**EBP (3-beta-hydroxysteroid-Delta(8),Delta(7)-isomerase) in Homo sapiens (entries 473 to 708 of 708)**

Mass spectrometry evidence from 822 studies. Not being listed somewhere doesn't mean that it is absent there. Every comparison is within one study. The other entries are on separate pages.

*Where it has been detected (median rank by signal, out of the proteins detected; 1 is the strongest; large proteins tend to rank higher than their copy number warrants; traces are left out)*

hippocampal graft (Homo sapiens with Mus musculus); rank 4600 of 7600 (1 study)
giant cell tumor of bone cells; rank 4600 of 7000 (1 study)
pancreatic tumor; rank 4800 of 7600 (1 study)
kidney tubular epithelial cells; rank 5500 of 9200 (1 study)
TT cells; rank 5500 of 8100 (1 study)
embryoid bodies; rank 5900 of 9000 (1 study)

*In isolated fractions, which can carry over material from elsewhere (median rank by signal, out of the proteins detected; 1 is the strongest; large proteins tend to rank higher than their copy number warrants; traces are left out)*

P493-6 cells, membranes; rank 23 of 2700 (1 study)
IMR-90 cells, soluble fraction; rank 89 of 7100 (1 study)
Kelly cells, plasma membrane; rank 62 of 3400 (1 study)
SK-N-BE(2)-C cells, plasma membrane; rank 100 of 4900 (1 study)
virions (Zaire ebolavirus with Homo sapiens); rank 87 of 3300 (1 study)
NGP cells, plasma membrane; rank 190 of 5500 (1 study)
glioblastoma cells, mitochondria-associated membranes; rank 250 of 7500 (1 study)
A549 cells, early endosomes (Homo sapiens with Influenza A virus); rank 260 of 7400 (1 study)
IMR-5 cells, plasma membrane; rank 260 of 4500 (1 study)
A549 cells, late endosomes (Homo sapiens with Influenza A virus); rank 340 of 7200 (1 study)
liver, microsomes; rank 250 of 3800 (1 study)
Jurkat cells, SMA-resistant membranes; rank 160 of 1500 (1 study)
SH-SY5Y cells, cell surface; rank 200 of 2300 (1 study)
lung, extracellular vesicles; rank 180 of 1800 (1 study)
HEK293T cells, mitochondria; rank 250 of 2800 (2 studies, 120 to 370)
NLF cells, plasma membrane; rank 310 of 4300 (1 study)
neuroblastoma xenograft, plasma membrane; rank 340 of 4300 (1 study)
N/TERT keratinocytes, cell surface; rank 310 of 2800 (1 study)
Huh7 cells, polysomes (Homo sapiens with Poliovirus); rank 180 of 990 (1 study)
16HBE14o- cells, microvesicles; rank 370 of 3800 (1 study)
Huh7 cells, polysomes; rank 190 of 990 (1 study)
NBL-S cells, plasma membrane; rank 430 of 4800 (1 study)
MDS-L cells, nucleus; rank 300 of 2400 (1 study)
NB-EBC1 cells, plasma membrane; rank 440 of 5000 (1 study)
ARPE-19 cells, late endosomes; rank 310 of 2400 (1 study)
THP-1 macrophages, lipid droplets; rank 250 of 1600 (1 study)
Huh7 cells, polysomes (Homo sapiens with Dengue virus); rank 190 of 880 (1 study)
SH-SY5Y cells, extracellular neuromelanin-like granules; rank 280 of 1900 (1 study)
RPMI 8226 cells, cell surface; rank 400 of 3400 (1 study)
K562 cells, SMA-resistant membranes; rank 180 of 710 (1 study)
apoptotic bodies, extracellular vesicles; rank 330 of 2200 (1 study)
SHEP21N cells, membranes; rank 390 of 3200 (1 study)
MCF7 cells, membrane and organelle fraction; rank 310 of 1800 (1 study)
IMR-90 cells, insoluble fraction; rank 620 of 7300 (1 study)
HEK293 cells, mitochondria; rank 610 of 6900 (3 studies, 210 to 850)
AMO-1 cells, cell surface; rank 380 of 2600 (1 study)
foreskin fibroblasts, cytoplasm; rank 570 of 5900 (1 study)
ARPE-19 cells, early endosomes; rank 380 of 2600 (1 study)
SH-SY5Y cells, plasma membrane; rank 520 of 4600 (1 study)
myeloma cell lines, cell surface; rank 230 of 850 (1 study)
16HBE14o- cells, microvesicles (Homo sapiens with Mycobacteroides abscessus); rank 530 of 4500 (1 study)
KBM-7 cells, chromatin; rank 450 of 3200 (1 study)
MIA PaCa-2 cells, cell surface; rank 290 of 1300 (1 study)
K562 cells, mitochondria; rank 460 of 3100 (1 study)
liver, low-speed pellet; rank 500 of 3600 (1 study)
Huh7 cells, polysomes (Homo sapiens with Zika virus); rank 260 of 960 (1 study)
SK-N-AS cells, plasma membrane; rank 560 of 4400 (1 study)
MDA-MB-231 cells, extracellular vesicles; rank 250 of 860 (1 study)
lung adenocarcinoma cell lines, membranes; rank 400 of 2200 (1 study)
induced pluripotent stem cells, mitochondria-enriched membranes; rank 520 of 3300 (1 study)
HL-60 cells, SMA-resistant membranes; rank 370 of 1400 (1 study)
PNT2 cells, membranes; rank 550 of 3000 (1 study)
HEK293 cells, nucleoplasm; rank 640 of 4000 (1 study)
foreskin fibroblasts, nucleus; rank 730 of 4500 (1 study)
adipocytes, mitochondria; rank 500 of 2000 (1 study)
HEK293F cells, cytoplasm; rank 870 of 5700 (1 study)
HEK293F cells, nucleus; rank 860 of 5100 (1 study)
U2OS cells, mitochondrial membranes; rank 720 of 3600 (1 study)
K562 cells, mitochondria soluble fraction; rank 560 of 2200 (1 study)
NCCIT cells, membranes; rank 720 of 3400 (1 study)
HEK293F cells, sucrose cushion pellet; rank 580 of 2000 (1 study)
HCT116 cells, mitochondria; rank 690 of 2700 (1 study)
ascites, extracellular vesicles; rank 760 of 2900 (1 study)
Caco-2 cells, membranes; rank 730 of 2600 (1 study)
U2OS cells, microtubule-enriched residue; rank 760 of 2800 (1 study)
NCI-H358 tumoroids, extracellular matrix extract; rank 720 of 2500 (1 study)
HEK293 cells, soluble fraction; rank 950 of 4200 (1 study)
BEAS-2B cells, cytoplasm; rank 910 of 3800 (1 study)
U2OS cells, mitochondria-enriched membranes; rank 920 of 3900 (1 study)
HCT116 cells, membranes; rank 920 of 3800 (1 study)
HEK293F cells, microsomes; rank 890 of 3500 (1 study)
U2OS cells, chromatin; rank 860 of 3100 (1 study)
MRC-5 cells, membranes; rank 820 of 2800 (1 study)
MDA-MB-231 cells, nucleus; rank 1100 of 4600 (1 study)
rhabdomyosarcoma cells, membranes; rank 1100 of 4500 (1 study)
LAPC-4 cells, extracellular vesicles; rank 1200 of 5600 (1 study)
iPSC-derived cardiac fibroblast matrix, decellularized extracellular matrix; rank 1500 of 5700 (1 study)
engineered vascular tissue, soluble extract; rank 1800 of 8100 (1 study)

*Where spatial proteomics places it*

endoplasmic reticulum; Flp-In 293 cells, liver, HEK293 cells, SGBS adipocytes, iNeurons

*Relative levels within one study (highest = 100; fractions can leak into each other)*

HCC1569 cells 100, HCC1954 cells 85, BT-549 cells 84, MCF7 cells 71, down to HCC70 cells 35
SUM149PT cells 100, MDA-MB-157 cells 74, MCF7 cells 72, T47D cells 66, down to CAL-51 cells 48
cortical neurons 100, induced pluripotent stem cells 64, neural progenitor cells 21
hepatocytes 100, Kupffer cells 15, liver sinusoidal endothelial cells 9, hepatic stellate cells 6
HL-60 cells 100, PLB-985 cells 48, KG-1 cells 46, Kasumi-1 cells 46, down to OCI-AML3 cells 5
SK-MEL-3 cells 100, RPMI-7951 cells 78, SK-MEL-1 cells 76, SH-4 cells 58, down to A375 cells 36
TALL-104 cells 100, Kasumi-10 cells 97, TANOUE cells 92, CCRF-HSB-2 cells 79, down to MN-60 cells 39
Jurkat cells 100, CAL-33 cells 94, HEK293T cells 57, SK-N-AS cells 45
stromal vascular fraction 100, adipocytes 100, white adipose tissue 38
Huh7 cells 100, HuH-1 cells 61, HuH-6 cells 39, PLC/PRF/5 cells 33, down to SNU-182 cells 12
Jurkat cells 100, A431 cells 95, MCF7 cells 83, NCI-H1975 cells 75, down to LPS141 cells 4
Huh7 cells 100, HuH-1 cells 61, Huh-6 cells 39, PLC/PRF/5 cells 33, down to PH5CH-LTm cells 5
CaOV3 cells 100, OVSAHO cells 76, A2780 cells 66, NIH:OVCAR-3 cells 42, down to ES-2 cells 28
NOMO-1 cells 100, K562 cells 60, MOLM-16 cells 38
fractions of MDA-MB-231 cells: motile vesicles 100, large extracellular vesicles 69, blebbisomes 67, small extracellular vesicles 3

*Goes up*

PTGES3 CRISPRi knockdown vs control sgRNA — human 22Rv1 prostate cancer cells expressing CRISPRi — 1.6-fold (n=3)
thalidomide-degrader-resistant vs parental — human A1847 ovarian cancer cells — quantified only in Thal-resistant (n=4)
gefitinib (48 h) vs untreated, both with BCL6 siRNA — human A431 epidermoid carcinoma cells — 1.3-fold (n=3)
PR8 wild-type influenza A virus infection vs mock — human A549 cells — 1.7-fold (n=6)
PR8 virus with NS1 F103/M106 infection vs mock — human A549 cells — 1.6-fold (n=6)
3D culture vs 2D adherent culture, control shGFP cells — human A673 Ewing sarcoma cells — 1.4-fold (n=3)
adrenocortical tumour vs normal adrenal tissue — adrenal gland tissue from children — 2.3-fold (n=32)
osteogenic induction for 14 days vs growth medium (day 0), mock control cells — human ASC/TERT1 adipose-derived mesenchymal stem cells carrying an empty vector — 5.3-fold (n=3)
adipogenic differentiation (14 days) vs undifferentiated — human bone marrow-derived mesenchymal stromal cells expanded in culture — 2-fold (n=5)
differentiated cells vs stem cells — differentiated epithelial cells of human colon organoids grown in vitro vs stem cells of human colon organoids grown in vitro — 2.7-fold (n=3)
neurons vs neural progenitor cells — cortical neurons differentiated from human induced pluripotent stem cells vs neural progenitor cells differentiated from human induced pluripotent stem cells — 4.1-fold (n=6)
conversion into adipocyte-like cells vs non-converted fibroblasts — normal human dermal fibroblasts cultured in vitro — 3-fold (n=6)
rosiglitazone vs solvent control — adipocytes differentiated in culture from stromal vascular fraction cells of human subcutaneous adipose tissue — 21-fold (n=7)
toxic epidermal necrolysis vs healthy skin — pan-cytokeratin-positive keratinocytes laser-microdissected from FFPE skin biopsies of people — 1.8-fold (n=5)
HSV-1 infection 36 h vs 0 h — human gingival fibroblasts cultured in vitro — 1.6-fold (n=3)
HSV-1 infection 72 h vs 0 h — human gingival fibroblasts cultured in vitro — 1.7-fold (n=3)
indisulam (24 h) vs DMSO — human HCT116 cells — 1.6-fold (n=6)
MG132 vs DMSO in complete medium — human HEK293T cells — 2.5-fold (n=4)
MG132 vs DMSO in cysteine-free medium — human HEK293T cells — 4-fold (n=4)
14 days on 2D polystyrene vs day 0 — CD34-positive hematopoietic stem cells from mobilized peripheral blood of healthy donors, expanded in vitro — 2.1-fold (n=4)
14 days on 3D PDMS scaffolds vs day 0 — CD34-positive hematopoietic stem cells from mobilized peripheral blood of healthy donors, expanded in vitro — 3-fold (n=4)
day 12 of HC3X differentiation vs day 0 undifferentiated — human induced pluripotent stem cells undergoing hepatogenic differentiation — 5.1-fold (n=4)
day 20 of HC3X differentiation vs day 0 undifferentiated — human induced pluripotent stem cells undergoing hepatogenic differentiation — 4.4-fold (n=4)
HCMV infection (72 h) vs mock, in wild-type cells — human HFF-1 foreskin fibroblasts — 1.8-fold (n=4)
HCMV infection (72 h) vs mock, in ZAP knockout cells — human HFF-1 foreskin fibroblasts — 1.6-fold (n=4)
Torin2 (24 h) vs DMSO — human HMC3 microglial cells — 1.6-fold (n=3)
replicative senescent vs proliferative, both ATP-supplemented — NP-40-insoluble fraction of human IMR90 lung fibroblasts — 1.8-fold (n=4)
serum starvation (0.01% FBS, 1 day) vs complete medium — proliferative early-passage human IMR90 lung fibroblasts — 2.8-fold (n=3)
day 1 vs day 0 of neuronal differentiation — H9 human embryonic stem cells differentiating into induced neurons by NGN2 induction — 1.7-fold (n=2)
day 2 vs day 0 of neuronal differentiation — H9 human embryonic stem cells differentiating into induced neurons by NGN2 induction — 2.3-fold (n=2)
ATG12 knockout vs wild type — human H9 embryonic stem cell-derived induced neurons at day 20 of differentiation — 1.4-fold (n=4)
day 7 of neuronal induction vs undifferentiated iPSCs — human iPSC-derived cells carrying doxycycline-inducible NGN2, cultured feeder-free — 1.6-fold (n=3)
day 14 of neuronal induction vs undifferentiated iPSCs — human iPSC-derived cells carrying doxycycline-inducible NGN2, cultured feeder-free — 1.6-fold (n=3)
iPSC 201B7 vs parental dermal fibroblasts — human induced pluripotent stem cells 201B7 vs human dermal fibroblasts HDF1388 in culture — 1.9-fold (n=3)
lesional psoriasis skin vs healthy control skin — laser-microdissected inner epidermis (excluding stratum corneum) of human skin biopsies — 2.2-fold (n=8)
day 17 of differentiation vs day 0 — human induced pluripotent stem cells differentiated into keratinocytes in culture — 1.5-fold (n=5)
CDS2 knockout vs control sgRNA — human K562 leukemia cells — 1.7-fold (n=4)
hepatocellular carcinoma vs intrahepatic cholangiocarcinoma on normal liver — fresh-frozen tumour tissue from patients with liver or bile duct cancers — 4.1-fold (n=6)
compound T (48 h) vs DMSO — human LNCaP cells — 1.5-fold (n=3)
co-culture with MDA-MB-231 cells (24 h, Transwell) vs culture alone — human MCF7 breast cancer cells — 1.5-fold (n=3)
long-term estrogen-deprived (LTED) cells in their own estrogen-free medium vs parental cells in normal medium — human MCF7 breast cancer cells — 1.8-fold (n=3)
long-term estrogen deprivation vs parental regular medium — human MCF7 breast cancer cells — 1.6-fold (n=3)
day 10 vs day 1 of differentiation, without IGF1 — primary human myotubes differentiated in culture from skeletal muscle myoblasts in serum-free medium — 1.6-fold (n=4)
JWJ-01-306 (3 days) vs DMSO — human pancreatic ductal adenocarcinoma cells — 1.5-fold (n=3)
JWJ-01-306 (5 days) vs DMSO — human pancreatic ductal adenocarcinoma cells — 3.2-fold (n=3)
sotorasib plus JWJ-01-306 vs sotorasib alone (5 days) — human pancreatic ductal adenocarcinoma cells — 2.3-fold (n=3)
signet ring carcinoma cells vs non-cancerous epithelial cells — laser-microdissected cells from formalin-fixed prostate tissue of a patient with signet ring cell carcinoma — 4.6-fold (n=3)
palbociclib alone (enlarged) vs palbociclib plus Torin1 for 6 days — human RPE1 cells arrested in G1 with palbociclib — 2-fold (n=3)
retinoic acid in 10% FBS for 6 days vs undifferentiated — human SH-SY5Y neuroblastoma cells — 2.3-fold (n=3)
retinoic acid in 3% FBS for 6 days vs undifferentiated — human SH-SY5Y neuroblastoma cells — 2.5-fold (n=3)
CDS2 knockout vs control sgRNA — human SK-MEL-2 melanoma cells — 2.5-fold (n=4)
MPP8 knockout vs non-targeting control — human SK-N-BE2 neuroblastoma cells expressing Cas9 — 1.8-fold (n=3)
500 nM decitabine vs untreated — human SKOV3-IP1 ovarian cancer cells — quantified only in decitabine (n=3)
FB23-2 (8 µM, 24 h) vs DMSO — patient-derived SU-DIPGXIII diffuse midline glioma cells — 2.1-fold (n=3)
Semliki Forest virus infection vs mock — human THP-1 cells — 2-fold (n=4)
PMA-differentiated M0 macrophages vs undifferentiated THP-1 monocytes — PMA-differentiated human THP-1 macrophages vs human THP-1 cells — 2.5-fold (n=3)
2% DMSO vs N2B27 medium without DMSO — human naive pluripotent stem cells differentiated in 2D culture toward trophectoderm — 1.5-fold
DON vs untreated — human U1 promonocytic cells latently infected with HIV-1 — 1.5-fold (n=3)
DON plus prostratin vs untreated — human U1 promonocytic cells latently infected with HIV-1 — 1.7-fold (n=3)
1 µM L41 (72 h) vs untreated — human U251 glioblastoma cells — 1.5-fold (n=3)
1 µM ALGERNON (72 h) vs untreated — human U251 glioblastoma cells — 1.5-fold (n=3)
temozolomide for 6 days vs untreated — human U251 glioblastoma cells under continuous temozolomide treatment — 1.7-fold (n=5)
32 °C vs 37 °C in CPSF6 knockdown cells — human U-2 OS osteosarcoma cells — 1.8-fold (n=4)
DON vs untreated — human U937 promonocytic cells — 1.4-fold (n=3)

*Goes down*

SARS-CoV-2 infection vs mock — primary human brain astrocytes cultured from healthy cortical tissue — 1.5-fold (n=3)
HIV-1 and SARS-CoV-2 co-infection vs mock — primary human brain astrocytes cultured from healthy cortical tissue — 1.4-fold (n=3)
7 days storage vs immediate processing, citrate tube — large extracellular vesicles isolated from blood plasma of healthy adults — quantified only in Citrate 0 d (n=3)
embryoid body differentiation vs undifferentiated stem cells — embryoid bodies differentiated from human HS980 embryonic stem cells vs human HS980 embryonic stem cells — 1.3-fold (n=3)
5 µM FRB56 vs untreated — patient-derived GNS166 glioma stem cells cultured as adherent neural stem cell cultures — 1.6-fold (n=4)
HNF4A DNA-binding domain deletion vs wild type, at day 9 — hepatic progenitor cells (day 9 of differentiation) derived from human embryonic stem cells — 3.4-fold (n=4)
HNF4A DNA-binding domain deletion vs wild type, at day 16 — immature hepatocytes (day 16 of differentiation) derived from human embryonic stem cells — 2.2-fold (n=4)
25 µM mitragynine (24 h) vs DMSO vehicle — human HT-29 colorectal adenocarcinoma cells — 1.7-fold (n=5)
dengue virus 2 infection vs mock, in empty-vector control cells — human Huh7.5 hepatoma cells transduced with lentivirus — 1.6-fold (n=5)
FAM134C-GFP rescue vs double knockout without rescue — human H9 embryonic stem cell-derived induced neurons at day 12 of differentiation — 1.4-fold (n=3)
hepatocellular carcinoma tumor vs adjacent non-tumor tissue — liver tissue from patients with hepatocellular carcinoma — 1.9-fold (n=124)
lymphocyte-rich hepatocellular carcinoma vs adjacent normal tissue — formalin-fixed paraffin-embedded liver tissue from patients with hepatocellular carcinoma — 1.6-fold (n=13)
severe alcohol-related hepatitis vs healthy liver — RIPA-soluble protein fraction of human liver tissue — 6.2-fold (n=11)
alcohol-related cirrhosis vs healthy liver — RIPA-soluble protein fraction of human liver tissue — 3.4-fold (n=11)
LNCaP prostate cancer cells vs benign RWPE-1 cells, both in MEM — human LNCaP prostate cancer cells vs human RWPE-1 benign prostate epithelial cells — 2.2-fold (n=3)
CL1-5 cell line vs CL1-0 cell line — membrane proteins from human lung adenocarcinoma cell lines — 1.6-fold (n=3)
doxycycline-induced expanded PABPN1 (Ala16) vs vehicle — soluble nuclear fraction of human MB135 myoblasts with inducible PABPN1 Ala16 — 1.8-fold (n=3)
human plasma-like medium vs conventional DMEM, both in 2D culture — human MCF-7 breast cancer cells — 1.8-fold (n=4)
doxycycline-induced EWSR1-FLI1 knockdown vs untreated — human MHH-ES-1 Ewing sarcoma cells with doxycycline-inducible EWSR1-FLI1 shRNA — 1.5-fold (n=3)
M2a (M-CSF, then IL-4 and IL-13) vs M1 (GM-CSF, then LPS and IFN-γ) — primary human monocyte-derived macrophages differentiated in vitro from blood CD14+ monocytes — 3.1-fold (n=4)
M2c (M-CSF, then IL-10) vs M1 (GM-CSF, then LPS and IFN-γ) — primary human monocyte-derived macrophages differentiated in vitro from blood CD14+ monocytes — 3.5-fold (n=4)
neural progenitor cells vs pluripotent stem cells — neural progenitor cells differentiated from human induced pluripotent stem cells vs human induced pluripotent stem cells — 3-fold (n=6)
day 21 neural stem cells vs day 0 iPSCs — 3D neural stem cell spheroids derived from human SBAD2 iPSCs by neural induction vs human SBAD2 induced pluripotent stem cells — 1.5-fold (n=5)
EZH2 inhibitor vs DMSO — human OCI-Ly18 diffuse large B cell lymphoma cells — 1.6-fold (n=4)
PC3 prostate cancer cells vs benign RWPE-1 cells, both in MEM — human PC3 prostate cancer cells vs human RWPE-1 benign prostate epithelial cells — 2.3-fold (n=3)
castration-resistant VCaP-CR vs hormone-naive VCaP tumours — orthotopic tumours from human VCaP prostate cancer cells grown in the prostate of male nude mice — 5-fold (n=3)
STAU1 knockdown vs control — human RD embryonal rhabdomyosarcoma cells — 1.5-fold (n=3)
doxycycline-induced EWSR1-FLI1 knockdown vs untreated — human SK-ES-1 Ewing sarcoma cells with doxycycline-inducible EWSR1-FLI1 shRNA — 1.5-fold (n=3)
H2O2 (60 min) vs untreated — chromatin fraction of human U2OS cells — 1.8-fold (n=4)

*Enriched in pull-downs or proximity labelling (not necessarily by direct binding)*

GFP-USP11(C318S) pull-down vs GFP alone — anti-GFP pull-downs from human 293 cells — quantified only in USP11 C318S (n=3)
FLAG-PLIN5 pull-down vs FLAG-β-Gal pull-down — anti-FLAG pull-downs from human AC16 cardiomyocytes — quantified only in PLIN5 wt IP (n=3)
TXNDC15-GFP pull-down vs control IP — GFP pull-downs from human cultured epithelial cells — 350-fold (n=2)
x-alk-IAA probe with UV vs DMSO vehicle — neutravidin pull-downs of clicked probe-labeled proteins from human epithelial cancer cells — 2.3-fold (n=4)
E273T envelope pull-down vs control pull-down — anti-FLAG pull-downs from human HaCaT keratinocytes expressing FLAG-tagged dengue virus envelope protein — 7.1-fold (n=3)
Kir2.1 Δ314-315 mutant BioID vs transmembrane control BioID — BirA*-FLAG bait BioID streptavidin pull-downs from human Flp-In T-REx 293 cells — 2.8-fold (n=3)
GFP-FIP200 pull-down vs GFP alone, complete medium — GFP-Trap pull-downs from doxycycline-induced human Flp-In T-REx 293 cells — 3.2-fold (n=3)
GFP-FIP200 pull-down vs GFP alone, EBSS starvation for 2 h — GFP-Trap pull-downs from doxycycline-induced human Flp-In T-REx 293 cells — 3.9-fold (n=3)
ARL6IP1-FAM134B heterodimer (V1-ARL6IP1/V2-FAM134B) pull-down vs Venus control — GFP-Trap pull-downs from human HEK293T cells transiently expressing split-Venus constructs — quantified only in Heterodimer (n=3)
FAM134C homodimer pull-down vs Venus fragments alone — anti-GFP pull-downs from human HEK293T cells transiently expressing split-Venus fragments — quantified only in FAM134C homodimer (n=3)
FAM134B BiCAP pull-down vs control vector pull-down — anti-GFP BiCAP pull-downs from human HEK293T cells co-expressing V1 and V2 constructs — 21-fold (n=3)
FAM134B BiCAP pull-down vs control vector pull-down, both with Torin 1 — anti-GFP BiCAP pull-downs from human HEK293T cells co-expressing V1 and V2 constructs — 23-fold (n=3)
SFB-FAM134B pull-down vs SFB-empty pull-down, both with non-targeting siRNA — pull-downs of SFB-tagged proteins from human HEK293T cells — quantified only in FAM134B NT (n=3)
GPER1-APEX2 proximity labelling vs APEX2-NES control — streptavidin pull-downs of biotinylated proteins from human HEK293T cells transiently expressing APEX2 fusion proteins — 3.5-fold (n=3)
GPER1-APEX2 with estradiol vs APEX2-NES control — streptavidin pull-downs of biotinylated proteins from human HEK293T cells transiently expressing APEX2 fusion proteins — 2.9-fold (n=3)
EMC1-myc (Bpa variants) pull-down vs empty vector control — anti-myc pull-downs from human HEK293T cells — 3-fold (n=4)
ER-tag anti-HA IP vs control-tag IP — human HEK293T cells expressing EMC3-mScarlet epitope-tag constructs — 68-fold (n=3)
PRICKLE3 miniTurboID vs miniTurboID alone — streptavidin pull-downs of biotinylated proteins from human HEK293 T-REx cells expressing miniTurboID-V5 — 3.3-fold (n=5)
POU5F1B-HA pull-down vs GFP control — anti-HA pull-downs from human HT29 colorectal cancer cells with doxycycline-induced transgene — 2.3-fold (n=3)
GFP-TSPN6 pull-down vs GFP alone — anti-GFP pull-downs from human MCF-7 cells overexpressing GFP-tagged proteins vs anti-GFP pull-downs from human MCF-7 cells overexpressing GFP — quantified only in GFP-TSPN6 (n=4)
Flag-UBL3 pull-down vs Flag-UBL3 C113/114A mutant pull-down — anti-FLAG pull-downs from human MDA-MB-231 cells — 5.5-fold (n=3)
NDP52 IP vs control IP, both irradiated — human Group 3 medulloblastoma cells — 2.4-fold (n=3)
NS2A BioID vs negative control — BioID proximity-labelled proteins from human T-REx HEK293 cells — 6.5-fold (n=3)
NS2B BioID vs negative control — BioID proximity-labelled proteins from human T-REx HEK293 cells — 8-fold (n=4)
NS4A BioID vs negative control — BioID proximity-labelled proteins from human T-REx HEK293 cells — 11-fold (n=4)
NS4B BioID vs negative control — BioID proximity-labelled proteins from human T-REx HEK293 cells — 7-fold (n=4)
GFP-FAM134B pull-down vs GFP alone — anti-GFP pull-downs from human U2OS cells — 14-fold (n=3)

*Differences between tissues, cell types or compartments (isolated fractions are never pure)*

membrane/organelle fraction vs cytosol, resting cells — Homo sapiens CD4+ T cells — 9.1-fold higher (n=3)
isolated cerebral vessels vs bulk cortical tissue — cortical brain tissue of healthy adult humans — 68-fold higher (n=4)
nucleus vs cytoplasm in mock-infected cells — Homo sapiens cultured cells — 3.2-fold lower (n=4)
cultured fibroblasts vs cultured keratinocytes — Homo sapiens — 2.3-fold lower (n=5)
FOXJ1-positive vs FOXJ1-negative epithelium — laser-microdissected epithelial cells from human fallopian tube lesions and high-grade serous carcinoma — 1.6-fold lower (n=25)
HCT116 vs HCT15 cells, both with BSA vehicle — Homo sapiens — 2.2-fold lower (n=6)
hepatic stellate cells vs hepatocytes — Homo sapiens — 15-fold lower (n=3)
HLE cells vs PH5CH hepatocytes — Homo sapiens — 1.7-fold lower (n=3)
HUVECs vs iPSCs — Homo sapiens — 2-fold lower (n=3)
KURAMOCHI vs OVSAHO cells — Homo sapiens — 2.1-fold lower (n=6)
KURAMOCHI vs CAOV3 cells — Homo sapiens — 2.7-fold lower (n=6)
liver sinusoidal endothelial cells vs hepatocytes — Homo sapiens — 11-fold lower (n=3)
MoVes vs small EVs — extracellular vesicles from human MDA-MB-231 breast cancer cells — 32-fold higher (n=3)
nucleus vs cytosol — human neural stem cells — 1.7-fold higher (n=4)
ductal organoids vs exocrine tissue — Homo sapiens — 3.1-fold higher (n=2)
whole adipose tissue vs stromal vascular fraction — Homo sapiens — 2.3-fold lower (n=7)